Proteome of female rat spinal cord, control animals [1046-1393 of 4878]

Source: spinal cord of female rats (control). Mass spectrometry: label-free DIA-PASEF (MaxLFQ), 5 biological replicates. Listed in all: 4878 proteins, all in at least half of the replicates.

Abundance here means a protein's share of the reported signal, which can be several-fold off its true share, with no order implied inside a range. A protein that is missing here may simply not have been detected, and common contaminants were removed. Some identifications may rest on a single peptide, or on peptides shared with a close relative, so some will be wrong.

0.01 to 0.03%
gene	protein id
A1i3/Mug1/Mug2	P14046
Aacs	Q9JMI1
Abhd16a	Q6MG55
Abi1	Q9QZM5
Ablim2	Q6KC51
Acaa1a/Acaa1b	P21775
Acadm	P08503
Acads	P15651
Acan	P07897
Acox1	P07872
Acsl1	P18163
Acy1a	Q6AYS7
Adam10	Q10743
Agps	Q9EQR2
Aldh1b1	Q66HF8
Apex1	P43138
Arcn1	Q66H80
Arf6	P62332
Arfgap1	Q62848
Arl3	P37996
Armt1	Q6AYT5
Arpc5l	A1L108
Arrb1	P29066
Atad1	Q505J9
Atad3a	Q3KRE0
Atg4b	A0A0G2QC33
Atp6v1f	P50408
Atp8b1	D4AA47
B2m	P07151
Baiap2	Q6GMN2
Bcam	Q9ESS6
Blmh	P70645
Brox	Q4V8K5
Bzw1	Q6P7P5
Camkk1	P97756
Cap2	P52481
Caprin1	Q5M9G3
Carhsp1	Q9WU49
Cask	Q62915
Cavin1	P85125
Cbs	P32232
Cd44	P26051
Cd82	O70352
Chchd6	D4A7N1
Cit	E9PSL7
Clec2l	Q0ZCA7
Clip2	O55156
Clpb	Q9WTT2
Cnn3	P37397
Comt	P22734
Copb1	P23514
Copb2	O35142
Copg1/Copg2	Q4AEF8
Cops4	Q68FS2
Cox7c	P80432
Cplx1/Cplx2	P63041
Cplx2	P84087
Cr1l	Q63135
Crabp1	P62966
Crbn	Q56AP7
Crkl	Q5U2U2
Csde1	P18395
Csnk1g1/Csnk1g3	Q62761
Csnk2a1	P19139
Csnk2b	P67874
Ctnnd2	O35116
Cul3	B5DF89
Cul5	Q9JJ31
Cyp51a1	Q64654
D2hgdh	P84850
Dcakd	Q6AY55
Dclk1	O08875
Dcx	Q9ESI7
Ddb1	Q9ESW0
Ddost	Q641Y0
Ddx39b	Q63413
Ddx4	Q64060
Decr1	Q64591
Dhcr7	Q9Z2Z8
Dlg1	Q62696
Dlg4	P31016
Dnaja1	P63036
Dnajb11	Q6TUG0
Dpp7	Q9EPB1
Dusp15	B4F7B7
Echdc1	Q6AYG5
Ehd3	Q8R491
Eif1a	Q6VV72
Eif3c	B5DFC8
Eif3d	Q6AYK8
Eif3e	Q641X8
Eif3g	Q5RK09
Eif3h	Q6P9U8
Eif4a3	Q3B8Q2
Eif5	Q07205
Eipr1	Q5PPK9
Emc2	B0BNG0
Emc3	Q5U2V8
Eml2	Q6P6T4
Ephx1	P07687
Ermp1	Q6UPR8
Esyt1	Q9Z1X1
Exoc3	Q62825
Exoc4	Q62824
Faf2	Q5BK32
Fahd1	Q6AYQ8
Faim2	O88407
Fam131b	Q568Z1
Fam210a	Q5XIJ4
Fau	Fau
Fbxo3	D4ABP9
Fis1	P84817
Fkbp8	Q3B7U9
Fmr1/Fxr1	Q80WE1
Fnbp1	Q8R511
Ftl1/Ripor2	P02793
Fxyd1	O08589
Gaa	Q6P7A9
Gabarap/Gabarapl1/Gabarapl2	P60517
Gabbr2	O88871
Gabra1/Gabra2/Gabra3	P62813
Gcsh	Q5I0P2
Gda	Q9WTT6
Gdpd1	Q0VGK4
Ggt7	Q99MZ4
Gjc2	Q80XF7
Gk	Q63060
Glra1	P07727
GLTP	B0BNM9
Gnb4	O35353
Golga7	Q6AYQ1
Gpr158	D4A6L0
Gps1	P97834
Gpt	P25409
Grb10	P0CE43
Gria1/Gria2/Gria3/…	P19490
Gripap1	Q9JHZ4
Grm5	P31424
Gsk3a	P18265
Gss	P46413
Gstt2	P30713
Gtpbp1	D2XV59
Hcfc1	D3ZN95
Hgs	Q9JJ50
Higd1a	Q8VH49
Hmox2	P23711
Hnrnph2	Q6AY09
Hsdl1	Q4V8B7
Iqsec3	Q76M68
Ist1	Q568Z6
Itgb1	P49134
Itm2b	Q5XIE8
Itpa	D3ZW55
Kcna1/Kcna2/Kcna3	P10499
Kcna2	P63142
Kcnc3	Q01956
Kif1a	F1M4A4
Kif21b	F1M5N7
Kif3c	O55165
Kif5c	P56536
Klc1	P37285
Kyat1	Q08415
Lhpp	Q5I0D5
Llgl1	Q8K4K5
Lonp1	Q924S5
Lrrfip2	Q4V7E8
Lta4h	P30349
M6pr	Q6AY20
Madd	O08873
Magi1	Q4L1J4
Map7d1	A0A8I5ZM56
Mark1/Mark3	O08678
Mat2a	P18298
Mcam	Q9EPF2
Mccc1	Q5I0C3
Mcts1	Q4G009
Mecp2	Q00566
Mesd	Q5U2R7
Mfn2	Q8R500
Mgll	Q8R431
Mob4	Q9QYW3
Mpc2	P38718
Mpi	Q68FX1
Mri1	Q5HZE4
Msmo1	O35532
Mt-nd1	P03889
Mt-nd3	P05506
Mtarc2	O88994
Mtdh	Q9Z1W6
Mtpn	P62775
Mvd	Q62967
Myo1e	Q63356
Nae1	Q9Z1A5
Nap1l5	Q5PPG6
Ncan	P55067
Nceh1	B2GV54
Ndrg3	Q6AYR2
Ndufa5	Q63362
Nfs1	Q99P39
Nit2	Q497B0
Nlgn1/Nlgn2	Q62765
Nlgn2/Nlgn3	Q62888
Nlgn3	Q62889
Nptx1	P47971
Nqo1	P05982
Nrxn3	Q07310
Nsdhl	Q5PPL3
Nt5c2	D3ZMY7
Nucb1	Q63083
Nucks1	Q9EPJ0
Nudt21	Q4KM65
Nutf2	P61972
Oat	P04182
Ociad1	Q5XIG4
Oga	Q8VIJ5
Ogdhl	D3ZQD3
Ogt	P56558
Oxsr1	A0A8I5ZNK2
Pafah1b3	O35263
Pak3	Q62829
Pccb	P07633
Pclo	Q9JKS6
Pcyt2	O88637
Pdcd6ip	Q9QZA2
Pde1b	Q01066
Pea15	Q5U318
Pepd	Q5I0D7
Pex5l	Q925N3
Pgam5	Q562B5
Pi4ka	O08662
Pitpnm1	Q5U2N3
Plaa	P54319
Plcl1	Q62688
Pld3	Q5FVH2
Plgrkt	D4ACN8
Plxna3	D3ZPX4
Pmpcb	Q03346
Pnpo	O88794
Pon2	Q6AXM8
Por	P00388
Ppm1a	P20650
Ppm1h	Q5M821
Ppp1r9b	O35274
Ppp2cb	P62716
Ppp2r1b	Q4QQT4
Ppp3cb	P20651
Prep	O70196
Prepl	Q5HZA6
Prkacb	P68182
Prkcg	P63319
Prkra	Q4V8C7
Prmt1	Q63009
Prnp	P13852
Prpf19	Q9JMJ4
Prpf6	A1A5S1
Prpsap2	O08618
Prxl2b	D3ZVR7
Psap	P10960
Psmd13	B0BN93
Pspc1	Q4KLH4
Ptbp2	Q66H20
Ptges3	P83868
Ptms	P04550
Ptprs	Q64605
Pycr2	Q6AY23
Pycr3	Q5PQJ6
Qars1	Q66H61
Qki	Q91XU1
Rab27b	Q99P74
Rab3gap2	Q5U1Z0
Rab4b	P51146
Rab8a	P35280
Rab8b	P70550
Rad23b	Q4KMA2
Ralb	P36860
Rasgrf2	Q99JE4
Rbfox2	A1A5R1
Rcn2	Q62703
Rer1	Q498C8
Rheb	Q62639
Rhot1	A1L1L6
Rida	P52759
Rimbp2	Q9JIR1
Rnps1	Q6AYK1
Rpl36a	P83883
Rps10	P63326
Rps12	P63324
Rps15	P62845
Rps5	P24050
Ruvbl1	P60123
Safb	O88453
Scfd1	Q62991
Scg2	P10362
Sec31a	Q9Z2Q1
Sec61a1	P61621
Set	Q63945
Sgip1	P0DJJ3
Sgpl1	Q8CHN6
Sh3glb1/Sh3glb2	Q6AYE2
Shroom2	Q7TP36
Skic8	Q4V7A0
Skp1	Q6PEC4
Slc13a3	Q9Z0Z5
Slc14a1	P97689
Slc20a2	Q63488
Slc24a2	O54701
Slc25a10	O89035
Slc25a13	F1LZW6
Slc30a3	Q6QIX3
Slc6a17	P31662
Slc8a1	Q01728
Snrpb/Snrpn	P17136
Snx5	B1H267
Srprb	Q4FZX7
Srsf6	G3V6S8
Stk39	O88506
Stxbp5	Q9WU70
Surf1	Q9QXU2
Syn3	O70441
Syncrip	Q7TP47
Syt12	P97610
Tanc2	F1LTE0
Tcea1	Q4KLL0
Them4	Q566R0
Thop1	P24155
Thrap3	Q5M7V8
Tiprl	A2VCX1
Tjp1	A0A0G2K2P5
Tmed7	D3ZTX0
Tmem33	Q9Z142
Tmpo	Q62733
Tomm34	Q3KRD5
Tpm4	P09495
Tpp2	Q64560
Tra2b	P62997
Tuba1c	Q6AYZ1
Txnrd2	Q9Z0J5
Uba5	Q5M7A4
Ufl1	B2GV24
Uggt1	Q9JLA3
Utrn	G3V7L1
Vac14	Q80W92
Vamp3	P63025
Vamp7	Q9JHW5
Vps26a	Q6AY86
Vti1b	P58200
Wbp2	Q8R478
Ybx1	P62961